# Proteome of human UM-UC-3 urothelial carcinoma cells (vector-only control) (rows 1–445 of 3121)

UM-UC-3 is an aggressive, undifferentiated human bladder carcinoma cell line with mesenchymal features. These empty-vector transduced cells served as controls for stable HDAC5 overexpression. Whole-cell lysates were measured by label-free mass spectrometry.

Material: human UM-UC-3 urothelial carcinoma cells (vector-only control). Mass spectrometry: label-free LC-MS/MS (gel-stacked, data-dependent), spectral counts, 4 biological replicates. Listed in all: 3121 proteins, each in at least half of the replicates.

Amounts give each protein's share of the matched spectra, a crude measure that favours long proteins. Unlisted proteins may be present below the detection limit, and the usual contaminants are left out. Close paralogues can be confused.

PLEC (Plectin): 10000 ppm; VIM (Vimentin): 7400 ppm; AHNAK (Neuroblast differentiation-associated protein AHNAK): 6200 ppm; DYNC1H1 (Cytoplasmic dynein 1 heavy chain 1): 5300 ppm; FLNA (Filamin-A): 5100 ppm; MYH9 (Myosin-9): 5100 ppm; PRKDC (DNA-dependent protein kinase catalytic subunit): 5000 ppm; HSP90AA1 (Heat shock protein HSP 90-alpha): 4700 ppm.
ACTG1 (Actin, cytoplasmic 2): 4700 ppm; ENO1 (Alpha-enolase): 4500 ppm; FASN (Fatty acid synthase): 4100 ppm; TUBA1B (Tubulin alpha-1B chain): 4000 ppm; CLTC (Clathrin heavy chain 1): 4000 ppm; HSPD1 (60 kDa heat shock protein, mitochondrial): 3500 ppm; ANXA2 (Annexin A2): 3400 ppm; GAPDH (Glyceraldehyde-3-phosphate dehydrogenase): 3400 ppm.
TLN1 (Talin-1): 3300 ppm; EEF2 (Elongation factor 2): 3200 ppm; ACTN1 (Alpha-actinin-1): 3200 ppm; HSPA8 (Heat shock cognate 71 kDa protein): 2900 ppm; HSPA9 (Stress-70 protein, mitochondrial): 2800 ppm; EEF1A1 (Elongation factor 1-alpha 1): 2700 ppm; MSN (Moesin): 2700 ppm; HSP90AB1 (Heat shock protein HSP 90-beta): 2700 ppm.
PKM (Pyruvate kinase PKM): 2700 ppm; MYOF (Myoferlin): 2600 ppm; TUBB (Tubulin beta chain): 2600 ppm; CCT2 (T-complex protein 1 subunit beta): 2600 ppm; FLNB (Filamin-B): 2600 ppm; VCP (Transitional endoplasmic reticulum ATPase): 2500 ppm; LMNA (Prelamin-A/C): 2300 ppm; HSP90B1 (Endoplasmin): 2300 ppm.
ATP5F1B (ATP synthase F(1) complex subunit beta, mitochondrial): 2300 ppm; DHX9 (ATP-dependent RNA helicase A): 2200 ppm; SPTAN1 (Spectrin alpha chain, non-erythrocytic 1): 2200 ppm; ATP5F1A (ATP synthase F(1) complex subunit alpha, mitochondrial): 2100 ppm; SNRNP200 (U5 small nuclear ribonucleoprotein 200 kDa helicase): 2100 ppm; LRPPRC (Leucine-rich PPR motif-containing protein, mitochondrial): 2100 ppm; PRPF8 (Pre-mRNA-processing-splicing factor 8): 2100 ppm; H4C1 (Histone H4): 2100 ppm.
EIF3A (Eukaryotic translation initiation factor 3 subunit A): 2000 ppm; HNRNPU (Heterogeneous nuclear ribonucleoprotein U): 2000 ppm; HNRNPK (Heterogeneous nuclear ribonucleoprotein K): 2000 ppm; GANAB (Neutral alpha-glucosidase AB): 2000 ppm; HSPA5 (Endoplasmic reticulum chaperone BiP): 2000 ppm; SPTBN1 (Spectrin beta chain, non-erythrocytic 1): 1900 ppm; CCT8 (T-complex protein 1 subunit theta): 1900 ppm; ANXA1 (Annexin A1): 1900 ppm.
TCP1 (T-complex protein 1 subunit alpha): 1900 ppm; EEF1G (Elongation factor 1-gamma): 1800 ppm; HNRNPA1 (Heterogeneous nuclear ribonucleoprotein A1): 1800 ppm; LDHB (L-lactate dehydrogenase B chain): 1800 ppm; ACTN4 (Alpha-actinin-4): 1800 ppm; CSE1L (Exportin-2): 1800 ppm; GCN1 (Stalled ribosome sensor GCN1): 1800 ppm; EIF4A1 (Eukaryotic initiation factor 4A-I): 1800 ppm.
ATIC (Bifunctional purine biosynthesis protein ATIC): 1800 ppm; HNRNPA2B1 (Heterogeneous nuclear ribonucleoproteins A2/B1): 1800 ppm; XRCC5 (X-ray repair cross-complementing protein 5): 1700 ppm; TPI1 (Triosephosphate isomerase): 1700 ppm; PPIA (Peptidyl-prolyl cis-trans isomerase A): 1700 ppm; EPRS1 (Bifunctional glutamate/proline--tRNA ligase): 1700 ppm; CAD (Multifunctional protein CAD): 1700 ppm; CCT7 (T-complex protein 1 subunit eta): 1700 ppm.
CCT6A (T-complex protein 1 subunit zeta): 1700 ppm; P4HB (Protein disulfide-isomerase): 1600 ppm; XRCC6 (X-ray repair cross-complementing protein 6): 1600 ppm; NCL (Nucleolin): 1600 ppm; NUMA1 (Nuclear mitotic apparatus protein 1): 1600 ppm; MTHFD1 (C-1-tetrahydrofolate synthase, cytoplasmic): 1600 ppm; PDIA3 (Protein disulfide-isomerase A3): 1600 ppm; LDHA (L-lactate dehydrogenase A chain): 1600 ppm.
CCT5 (T-complex protein 1 subunit epsilon): 1600 ppm; SF3B3 (Splicing factor 3B subunit 3): 1600 ppm; H2BC5 (Histone H2B type 1-D): 1500 ppm; CAND1 (Cullin-associated NEDD8-dissociated protein 1): 1500 ppm; PSMD2 (26S proteasome non-ATPase regulatory subunit 2): 1500 ppm; VCL (Vinculin): 1500 ppm; ALDH1A1 (Aldehyde dehydrogenase 1A1): 1500 ppm; ALDOA (Fructose-bisphosphate aldolase A): 1500 ppm.
PFN1 (Profilin-1): 1500 ppm; MCM3 (DNA replication licensing factor MCM3): 1500 ppm; RPN1 (Dolichyl-diphosphooligosaccharide--protein glycosyltransferase subunit 1): 1500 ppm; PDIA4 (Protein disulfide-isomerase A4): 1500 ppm; PABPC1 (Polyadenylate-binding protein 1): 1500 ppm; SYNCRIP (Heterogeneous nuclear ribonucleoprotein Q): 1500 ppm; KPNB1 (Importin subunit beta-1): 1500 ppm; GMPS (GMP synthase [glutamine-hydrolyzing]): 1400 ppm.
PPIB (Peptidyl-prolyl cis-trans isomerase B): 1400 ppm; IPO5 (Importin-5): 1400 ppm; DDX5 (Probable ATP-dependent RNA helicase DDX5): 1400 ppm; HYOU1 (Hypoxia up-regulated protein 1): 1400 ppm; CCT4 (T-complex protein 1 subunit delta): 1400 ppm; NUP205 (Nuclear pore complex protein Nup205): 1400 ppm; EFTUD2 (116 kDa U5 small nuclear ribonucleoprotein component): 1400 ppm; RPS3 (Small ribosomal subunit protein uS3): 1400 ppm.
HSPA4 (Heat shock 70 kDa protein 4): 1400 ppm; AARS1 (Alanine--tRNA ligase, cytoplasmic): 1400 ppm; PGK1 (Phosphoglycerate kinase 1): 1400 ppm; GDI2 (Rab GDP dissociation inhibitor beta): 1400 ppm; UBA1 (Ubiquitin-like modifier-activating enzyme 1): 1400 ppm; IQGAP1 (Ras GTPase-activating-like protein IQGAP1): 1300 ppm; SF3B1 (Splicing factor 3B subunit 1): 1300 ppm; MATR3 (Matrin-3): 1300 ppm.
CCT3 (T-complex protein 1 subunit gamma): 1300 ppm; GART (Trifunctional purine biosynthetic protein adenosine-3): 1300 ppm; XPO1 (Exportin-1): 1300 ppm; RRBP1 (Ribosome-binding protein 1): 1300 ppm; MCM6 (DNA replication licensing factor MCM6): 1300 ppm; FSCN1 (Fascin): 1300 ppm; PYGB (Glycogen phosphorylase, brain form): 1300 ppm; VARS1 (Valine--tRNA ligase): 1300 ppm.
EIF3L (Eukaryotic translation initiation factor 3 subunit L): 1300 ppm; CAP1 (Adenylyl cyclase-associated protein 1): 1300 ppm; TKT (Transketolase): 1300 ppm; EIF4G1 (Eukaryotic translation initiation factor 4 gamma 1): 1300 ppm; TRIM28 (Transcription intermediary factor 1-beta): 1300 ppm; COPA (Coatomer subunit alpha): 1200 ppm; PDCD6IP (Programmed cell death 6-interacting protein): 1200 ppm; HNRNPH1 (Heterogeneous nuclear ribonucleoprotein H): 1200 ppm.
ACLY (ATP-citrate synthase): 1200 ppm; SLC25A5 (ADP/ATP translocase 2): 1200 ppm; IMMT (MICOS complex subunit MIC60): 1200 ppm; MACF1 (Microtubule-actin cross-linking factor 1, isoforms 1/2/3/4/5): 1200 ppm; EIF3B (Eukaryotic translation initiation factor 3 subunit B): 1200 ppm; PPP1CA (Serine/threonine-protein phosphatase PP1-alpha catalytic subunit): 1200 ppm; MYO1C (Unconventional myosin-Ic): 1200 ppm; ATP1A1 (Sodium/potassium-transporting ATPase subunit alpha-1): 1200 ppm.
IMPDH2 (Inosine-5'-monophosphate dehydrogenase 2): 1200 ppm; RUVBL1 (RuvB-like 1): 1200 ppm; PFKP (ATP-dependent 6-phosphofructokinase, platelet type): 1200 ppm; HEATR1 (HEAT repeat-containing protein 1): 1200 ppm; VDAC1 (Non-selective voltage-gated ion channel VDAC1): 1200 ppm; TUFM (Elongation factor Tu, mitochondrial): 1200 ppm; RARS1 (Arginine--tRNA ligase, cytoplasmic): 1200 ppm; MDH2 (Malate dehydrogenase, mitochondrial): 1200 ppm.
CSDE1 (Cold shock domain-containing protein E1): 1200 ppm; RACK1 (Small ribosomal subunit protein RACK1): 1200 ppm; ANXA5 (Annexin A5): 1200 ppm; EIF2S3 (Eukaryotic translation initiation factor 2 subunit 3): 1200 ppm; PPP2R1A (Serine/threonine-protein phosphatase 2A 65 kDa regulatory subunit A alpha isoform): 1200 ppm; HSPH1 (Heat shock protein 105 kDa): 1200 ppm; IPO4 (Importin-4): 1200 ppm; MVP (Major vault protein): 1200 ppm.
LMNB1 (Lamin-B1): 1100 ppm; PRMT1 (Protein arginine N-methyltransferase 1): 1100 ppm; DDB1 (DNA damage-binding protein 1): 1100 ppm; SUPT16H (FACT complex subunit SPT16): 1100 ppm; MCM7 (DNA replication licensing factor MCM7): 1100 ppm; COPG1 (Coatomer subunit gamma-1): 1100 ppm; PGAM1 (Phosphoglycerate mutase 1): 1100 ppm; PDIA6 (Protein disulfide-isomerase A6): 1100 ppm.
MARS1 (Methionine--tRNA ligase, cytoplasmic): 1100 ppm; RPL4 (Large ribosomal subunit protein uL4): 1100 ppm; SND1 (Staphylococcal nuclease domain-containing protein 1): 1100 ppm; HNRNPA3 (Heterogeneous nuclear ribonucleoprotein A3): 1100 ppm; GEMIN5 (Gem-associated protein 5): 1100 ppm; RPSA (Small ribosomal subunit protein uS2): 1100 ppm; UPF1 (Regulator of nonsense transcripts 1): 1100 ppm; TGM2 (Protein-glutamine gamma-glutamyltransferase 2): 1100 ppm.
RUVBL2 (RuvB-like 2): 1100 ppm; PRDX1 (Peroxiredoxin-1): 1100 ppm; ACAT1 (Acetyl-CoA acetyltransferase, mitochondrial): 1100 ppm; ANXA6 (Annexin A6): 1100 ppm; IPO7 (Importin-7): 1100 ppm; NCAPD2 (Condensin complex subunit 1): 1100 ppm; PAICS (Bifunctional phosphoribosylaminoimidazole carboxylase/phosphoribosylaminoimidazole succinocarboxamide synthetase): 1100 ppm; IARS1 (Isoleucine--tRNA ligase, cytoplasmic): 1100 ppm.
HNRNPM (Heterogeneous nuclear ribonucleoprotein M): 1100 ppm; ABCE1 (ATP-binding cassette sub-family E member 1): 1100 ppm; EIF5A (Eukaryotic translation initiation factor 5A-1): 1100 ppm; EIF2A (Eukaryotic translation initiation factor 2A): 1000 ppm; VPS35 (Vacuolar protein sorting-associated protein 35): 1000 ppm; MAP4 (Microtubule-associated protein 4): 1000 ppm; DDX39B (Spliceosome RNA helicase DDX39B): 1000 ppm; DDX1 (ATP-dependent RNA helicase DDX1): 1000 ppm.
EIF3C (Eukaryotic translation initiation factor 3 subunit C): 1000 ppm; ACO2 (Aconitate hydratase, mitochondrial): 1000 ppm; HNRNPC (Heterogeneous nuclear ribonucleoproteins C1/C2): 1000 ppm; CKAP5 (Cytoskeleton-associated protein 5): 1000 ppm; YWHAE (14-3-3 protein epsilon): 1000 ppm; TFRC (Transferrin receptor protein 1): 1000 ppm; YWHAB (14-3-3 protein beta/alpha): 1000 ppm; PTBP1 (Polypyrimidine tract-binding protein 1): 990 ppm.
DNM1L (Dynamin-1-like protein): 980 ppm; RPLP0 (Large ribosomal subunit protein uL10): 980 ppm; AP2A1 (AP-2 complex subunit alpha-1): 980 ppm; CALR (Calreticulin): 980 ppm; EZR (Ezrin): 980 ppm; ILF2 (Interleukin enhancer-binding factor 2): 980 ppm; UQCRC2 (Cytochrome b-c1 complex subunit 2, mitochondrial): 970 ppm; PHB2 (Prohibitin-2): 970 ppm.
STRAP (Serine-threonine kinase receptor-associated protein): 960 ppm; CORO1C (Coronin-1C): 960 ppm; CFL1 (Cofilin-1): 960 ppm; NARS1 (Asparagine--tRNA ligase, cytoplasmic): 960 ppm; KHSRP (Far upstream element-binding protein 2): 950 ppm; G6PD (Glucose-6-phosphate 1-dehydrogenase): 950 ppm; YARS1 (Tyrosine--tRNA ligase, cytoplasmic): 950 ppm; PA2G4 (Proliferation-associated protein 2G4): 950 ppm.
HDLBP (Vigilin): 950 ppm; HNRNPD (Heterogeneous nuclear ribonucleoprotein D0): 950 ppm; RANBP2 (E3 SUMO-protein ligase RanBP2): 950 ppm; TARS1 (Threonine--tRNA ligase 1, cytoplasmic): 940 ppm; RAN (GTP-binding nuclear protein Ran): 940 ppm; SSB (Lupus La protein): 930 ppm; AHNAK2 (Protein AHNAK2): 930 ppm; MYBBP1A (Myb-binding protein 1A): 920 ppm.
CKAP4 (Cytoskeleton-associated protein 4): 920 ppm; AHCY (Adenosylhomocysteinase): 910 ppm; TXNRD1 (Thioredoxin reductase 1, cytoplasmic): 910 ppm; HADHA (Trifunctional enzyme subunit alpha, mitochondrial): 910 ppm; MCM4 (DNA replication licensing factor MCM4): 910 ppm; TMPO (Lamina-associated polypeptide 2, isoform alpha): 910 ppm; PSMC3 (26S proteasome regulatory subunit 6A): 900 ppm; PHB1 (Prohibitin 1): 900 ppm.
DNAJC13 (DnaJ homolog subfamily C member 13): 890 ppm; RPS2 (Small ribosomal subunit protein uS5): 890 ppm; VDAC2 (Non-selective voltage-gated ion channel VDAC2): 890 ppm; PHGDH (D-3-phosphoglycerate dehydrogenase): 880 ppm; STIP1 (Stress-induced-phosphoprotein 1): 870 ppm; EIF3D (Eukaryotic translation initiation factor 3 subunit D): 870 ppm; ILF3 (Interleukin enhancer-binding factor 3): 870 ppm; RPL7 (Large ribosomal subunit protein uL30): 860 ppm.
MAT2A (S-adenosylmethionine synthase isoform type-2): 860 ppm; APEX1 (DNA repair nuclease/redox regulator APEX1): 860 ppm; PSMD11 (26S proteasome non-ATPase regulatory subunit 11): 860 ppm; GPI (Glucose-6-phosphate isomerase): 860 ppm; MAGEA4 (Melanoma-associated antigen 4): 860 ppm; NUP155 (Nuclear pore complex protein Nup155): 860 ppm; RPS4X (Small ribosomal subunit protein eS4, X isoform): 860 ppm; DDX21 (Nucleolar RNA helicase 2): 860 ppm.
SMC3 (Structural maintenance of chromosomes protein 3): 850 ppm; LARS1 (Leucine--tRNA ligase, cytoplasmic): 850 ppm; MTREX (Exosome RNA helicase MTR4): 850 ppm; SSRP1 (FACT complex subunit SSRP1): 840 ppm; TNPO1 (Transportin-1): 840 ppm; AP2B1 (AP-2 complex subunit beta): 840 ppm; PYGL (Glycogen phosphorylase, liver form): 830 ppm; UQCRC1 (Cytochrome b-c1 complex subunit 1, mitochondrial): 830 ppm.
SF3A1 (Splicing factor 3A subunit 1): 830 ppm; GARS1 (Glycine--tRNA ligase): 830 ppm; COPB2 (Coatomer subunit beta'): 830 ppm; ALDH18A1 (Delta-1-pyrroline-5-carboxylate synthase): 830 ppm; RNH1 (Ribonuclease inhibitor): 830 ppm; MCM2 (DNA replication licensing factor MCM2): 830 ppm; DDX3X (ATP-dependent RNA helicase DDX3X): 820 ppm; SLC25A13 (Electrogenic aspartate/glutamate antiporter SLC25A13, mitochondrial): 820 ppm.
FKBP4 (Peptidyl-prolyl cis-trans isomerase FKBP4): 820 ppm; GLUD1 (Glutamate dehydrogenase 1, mitochondrial): 820 ppm; PPA1 (Inorganic pyrophosphatase): 820 ppm; PSMC2 (26S proteasome regulatory subunit 7): 820 ppm; DPYSL2 (Dihydropyrimidinase-related protein 2): 810 ppm; RECQL (ATP-dependent DNA helicase Q1): 810 ppm; KARS1 (Lysine--tRNA ligase): 800 ppm; COPB1 (Coatomer subunit beta): 800 ppm.
PLOD2 (Procollagen-lysine,2-oxoglutarate 5-dioxygenase 2): 800 ppm; CANX (Calnexin): 800 ppm; NAP1L1 (Nucleosome assembly protein 1-like 1): 800 ppm; XPO5 (Exportin-5): 800 ppm; TPR (Nucleoprotein TPR): 800 ppm; HSPB1 (Heat shock protein beta-1): 790 ppm; ESYT1 (Extended synaptotagmin-1): 790 ppm; NOMO2 (BOS complex subunit NOMO2): 790 ppm.
USP5 (Ubiquitin carboxyl-terminal hydrolase 5): 790 ppm; DCTN1 (Dynactin subunit 1): 790 ppm; GNAI2 (Guanine nucleotide-binding protein G(i) subunit alpha-2): 790 ppm; UAP1 (UDP-N-acetylhexosamine pyrophosphorylase): 790 ppm; PFAS (Phosphoribosylformylglycinamidine synthase): 770 ppm; PSMD1 (26S proteasome non-ATPase regulatory subunit 1): 770 ppm; RBMX (RNA-binding motif protein, X chromosome): 770 ppm; ATP6V1A (V-type proton ATPase catalytic subunit A): 770 ppm.
H2AC7 (Histone H2A type 1-D): 770 ppm; API5 (Apoptosis inhibitor 5): 770 ppm; SHMT2 (Serine hydroxymethyltransferase, mitochondrial): 770 ppm; AP1B1 (AP-1 complex subunit beta-1): 770 ppm; U2SURP (U2 snRNP-associated SURP motif-containing protein): 770 ppm; SFPQ (Splicing factor, proline- and glutamine-rich): 770 ppm; NPEPPS (Puromycin-sensitive aminopeptidase): 770 ppm; ITGB1 (Integrin beta-1): 770 ppm.
RRM1 (Ribonucleoside-diphosphate reductase large subunit): 760 ppm; HSPA1A (Heat shock 70 kDa protein 1A): 760 ppm; WDR1 (WD repeat-containing protein 1): 760 ppm; ASNS (Asparagine synthetase [glutamine-hydrolyzing]): 760 ppm; RPL12 (Large ribosomal subunit protein uL11): 760 ppm; ACACA (Acetyl-CoA carboxylase 1): 760 ppm; HARS1 (Histidine--tRNA ligase, cytoplasmic): 750 ppm; CAPZB (F-actin-capping protein subunit beta): 740 ppm.
NSFL1C (NSFL1 cofactor p47): 740 ppm; HSD17B4 (Peroxisomal multifunctional enzyme type 2): 740 ppm; YWHAZ (14-3-3 protein zeta/delta): 740 ppm; KIF5B (Kinesin-1 heavy chain): 740 ppm; RPN2 (Dolichyl-diphosphooligosaccharide--protein glycosyltransferase subunit 2): 740 ppm; PLIN3 (Perilipin-3): 730 ppm; TPP2 (Tripeptidyl-peptidase 2): 730 ppm; FUBP1 (Far upstream element-binding protein 1): 730 ppm.
PCNA (Proliferating cell nuclear antigen): 730 ppm; ACADVL (Very long-chain specific acyl-CoA dehydrogenase, mitochondrial): 720 ppm; TRAP1 (Heat shock protein 75 kDa, mitochondrial): 720 ppm; RANGAP1 (Ran GTPase-activating protein 1): 710 ppm; HNRNPR (Heterogeneous nuclear ribonucleoprotein R): 710 ppm; DDX6 (Probable ATP-dependent RNA helicase DDX6): 710 ppm; PSME2 (Proteasome activator complex subunit 2): 710 ppm; PSMA2 (Proteasome subunit alpha type-2): 710 ppm.
CNOT1 (CCR4-NOT transcription complex subunit 1): 710 ppm; GLRX3 (Glutaredoxin-3): 710 ppm; PARK7 (Parkinson disease protein 7): 710 ppm; PRPS1 (Ribose-phosphate pyrophosphokinase 1): 700 ppm; YWHAQ (14-3-3 protein theta): 700 ppm; RPS27A (Ubiquitin-ribosomal protein eS31 fusion protein): 700 ppm; CLUH (Clustered mitochondria protein homolog): 700 ppm; GSTP1 (Glutathione S-transferase P): 700 ppm.
LARP1 (La-related protein 1): 700 ppm; EIF4A3 (Eukaryotic initiation factor 4A-III): 700 ppm; G3BP1 (Ras GTPase-activating protein-binding protein 1): 700 ppm; ARCN1 (Coatomer subunit delta): 690 ppm; PGM1 (Phosphoglucomutase-1): 690 ppm; SNRNP70 (U1 small nuclear ribonucleoprotein 70 kDa): 690 ppm; GOT2 (Aspartate aminotransferase, mitochondrial): 690 ppm; SEPTIN7 (Septin-7): 690 ppm.
XRN2 (5'-3' exoribonuclease 2): 690 ppm; NPM1 (Nucleophosmin): 690 ppm; OAT (Ornithine aminotransferase, mitochondrial): 690 ppm; CAPN2 (Calpain-2 catalytic subunit): 690 ppm; PRDX4 (Peroxiredoxin-4): 690 ppm; DARS1 (Aspartate--tRNA ligase, cytoplasmic): 680 ppm; MAP1B (Microtubule-associated protein 1B): 680 ppm; ACAT2 (Acetyl-CoA acetyltransferase, cytosolic): 680 ppm.
STAT1 (Signal transducer and activator of transcription 1-alpha/beta): 680 ppm; DSTN (Destrin): 680 ppm; SMARCC1 (SWI/SNF complex subunit SMARCC1): 680 ppm; SQOR (Sulfide:quinone oxidoreductase, mitochondrial): 680 ppm; ANP32A (Acidic leucine-rich nuclear phosphoprotein 32 family member A): 680 ppm; FXR1 (RNA-binding protein FXR1): 680 ppm; PUF60 (Poly(U)-binding-splicing factor PUF60): 680 ppm; ATP2A2 (Sarcoplasmic/endoplasmic reticulum calcium ATPase 2): 680 ppm.
RPS3A (Small ribosomal subunit protein eS1): 680 ppm; PRPF19 (Pre-mRNA-processing factor 19): 680 ppm; HCFC1 (Host cell factor 1): 680 ppm; PSMD13 (26S proteasome non-ATPase regulatory subunit 13): 670 ppm; SMC2 (Structural maintenance of chromosomes protein 2): 670 ppm; GTF2I (General transcription factor II-I): 660 ppm; PSMD6 (26S proteasome non-ATPase regulatory subunit 6): 660 ppm; IGF2BP2 (Insulin-like growth factor 2 mRNA-binding protein 2): 660 ppm.
EIF2S1 (Eukaryotic translation initiation factor 2 subunit 1): 660 ppm; CTTN (Src substrate cortactin): 660 ppm; PLS3 (Plastin-3): 660 ppm; EIF3I (Eukaryotic translation initiation factor 3 subunit I): 660 ppm; MCM5 (DNA replication licensing factor MCM5): 660 ppm; ACTR3 (Actin-related protein 3): 660 ppm; TPM4 (Tropomyosin alpha-4 chain): 650 ppm; NME1 (Nucleoside diphosphate kinase A): 650 ppm.
RAB2A (Ras-related protein Rab-2A): 650 ppm; PSMA7 (Proteasome subunit alpha type-7): 650 ppm; GOT1 (Aspartate aminotransferase, cytoplasmic): 650 ppm; CHORDC1 (Cysteine and histidine-rich domain-containing protein 1): 650 ppm; PSAT1 (Phosphoserine aminotransferase): 650 ppm; AFAP1L2 (Actin filament-associated protein 1-like 2): 650 ppm; UGGT1 (UDP-glucose:glycoprotein glucosyltransferase 1): 650 ppm; NOLC1 (Nucleolar and coiled-body phosphoprotein 1): 640 ppm.
SLC3A2 (Amino acid transporter heavy chain SLC3A2): 640 ppm; LMNB2 (Lamin-B2): 640 ppm; SF3A3 (Splicing factor 3A subunit 3): 640 ppm; PLAA (Phospholipase A-2-activating protein): 640 ppm; PTGES3 (Prostaglandin E synthase 3): 630 ppm; UBR4 (E3 ubiquitin-protein ligase UBR4): 630 ppm; RPS9 (Small ribosomal subunit protein uS4): 630 ppm; AAAS (Aladin): 630 ppm.
PALLD (Palladin): 630 ppm; ACOT1 (Acyl-coenzyme A thioesterase 1): 630 ppm; CTNND1 (Catenin delta-1): 630 ppm; FBL (rRNA 2'-O-methyltransferase fibrillarin): 630 ppm; ETF1 (Eukaryotic peptide chain release factor subunit 1): 620 ppm; POLD1 (DNA polymerase delta catalytic subunit): 620 ppm; HSPE1 (10 kDa heat shock protein, mitochondrial): 620 ppm; HNRNPUL1 (Heterogeneous nuclear ribonucleoprotein U-like protein 1): 620 ppm.
TALDO1 (Transaldolase): 620 ppm; PREP (Prolyl endopeptidase): 620 ppm; CAVIN1 (Caveolae-associated protein 1): 620 ppm; RAB7A (Ras-related protein Rab-7a): 620 ppm; TAGLN2 (Transgelin-2): 620 ppm; HPRT1 (Hypoxanthine-guanine phosphoribosyltransferase): 620 ppm; DDX42 (ATP-dependent RNA helicase DDX42): 620 ppm; EIF2S2 (Eukaryotic translation initiation factor 2 subunit 2): 610 ppm.
DHX15 (ATP-dependent RNA helicase DHX15): 610 ppm; SUGT1 (Protein SGT1 homolog): 610 ppm; RPS19 (Small ribosomal subunit protein eS19): 610 ppm; WDR36 (WD repeat-containing protein 36): 610 ppm; RPS7 (Small ribosomal subunit protein eS7): 610 ppm; DDX46 (Probable ATP-dependent RNA helicase DDX46): 610 ppm; EPB41L2 (Band 4.1-like protein 2): 610 ppm; DNAJA1 (DnaJ homolog subfamily A member 1): 610 ppm.
MAPRE1 (Microtubule-associated protein RP/EB family member 1): 610 ppm; CLIC1 (Chloride intracellular channel protein 1): 600 ppm; PSMC5 (26S proteasome regulatory subunit 8): 600 ppm; DDX17 (Probable ATP-dependent RNA helicase DDX17): 600 ppm; PSMC1 (26S proteasome regulatory subunit 4): 600 ppm; DST (Dystonin): 600 ppm; HUWE1 (E3 ubiquitin-protein ligase HUWE1): 600 ppm; RPS12 (Small ribosomal subunit protein eS12): 600 ppm.
TRIP13 (Pachytene checkpoint protein 2 homolog): 600 ppm; KPNA2 (Importin subunit alpha-1): 600 ppm; PARP1 (Poly [ADP-ribose] polymerase 1): 600 ppm; ALDH9A1 (4-trimethylaminobutyraldehyde dehydrogenase): 600 ppm; RPL5 (Large ribosomal subunit protein uL18): 600 ppm; NAT10 (RNA cytidine acetyltransferase): 600 ppm; EFHD2 (EF-hand domain-containing protein D2): 590 ppm; CCAR2 (Cell cycle and apoptosis regulator protein 2): 590 ppm.
QARS1 (Glutamine--tRNA ligase): 590 ppm; RPL18A (Large ribosomal subunit protein eL20): 590 ppm; MTHFD1L (Monofunctional C1-tetrahydrofolate synthase, mitochondrial): 590 ppm; NSUN2 (RNA cytosine C(5)-methyltransferase NSUN2): 590 ppm; DDOST (Dolichyl-diphosphooligosaccharide--protein glycosyltransferase 48 kDa subunit): 590 ppm; PRDX6 (Peroxiredoxin-6): 580 ppm; TXNDC5 (Thioredoxin domain-containing protein 5): 580 ppm; CTSD (Cathepsin D): 580 ppm.
NT5E (5'-nucleotidase): 580 ppm; DLAT (Dihydrolipoyllysine-residue acetyltransferase component of pyruvate dehydrogenase complex, mitochondrial): 570 ppm; XPOT (Exportin-T): 570 ppm; PSMC4 (26S proteasome regulatory subunit 6B): 570 ppm; RCC2 (Protein RCC2): 570 ppm; EIF4G2 (Eukaryotic translation initiation factor 4 gamma 2): 570 ppm; EIF3E (Eukaryotic translation initiation factor 3 subunit E): 570 ppm; GNB1 (Guanine nucleotide-binding protein G(I)/G(S)/G(T) subunit beta-1): 560 ppm.
SMU1 (WD40 repeat-containing protein SMU1): 560 ppm; ANXA11 (Annexin A11): 560 ppm; MYH10 (Myosin-10): 560 ppm; IGF2R (Cation-independent mannose-6-phosphate receptor): 560 ppm; CARS1 (Cysteine--tRNA ligase, cytoplasmic): 560 ppm; SH3KBP1 (SH3 domain-containing kinase-binding protein 1): 560 ppm; CFH (Complement factor H): 550 ppm; EIF3M (Eukaryotic translation initiation factor 3 subunit M): 550 ppm.
VDAC3 (Non-selective voltage-gated ion channel VDAC3): 550 ppm; SRSF1 (Serine/arginine-rich splicing factor 1): 550 ppm; RDX (Radixin): 550 ppm; MMS19 (MMS19 nucleotide excision repair protein homolog): 550 ppm; MDH1 (Malate dehydrogenase, cytoplasmic): 550 ppm; CNDP2 (Cytosolic non-specific dipeptidase): 550 ppm; BZW1 (eIF5-mimic protein 2): 540 ppm; VASP (Vasodilator-stimulated phosphoprotein): 540 ppm.
PAK2 (Serine/threonine-protein kinase PAK 2): 540 ppm; NACA (Nascent polypeptide-associated complex subunit alpha, muscle-specific form): 540 ppm; HNRNPL (Heterogeneous nuclear ribonucleoprotein L): 540 ppm; RAB1A (Ras-related protein Rab-1A): 540 ppm; PCBP1 (Poly(rC)-binding protein 1): 540 ppm.

Vimentin ranks second and no keratins appear among the most abundant proteins, in line with the mesenchymal phenotype of this line.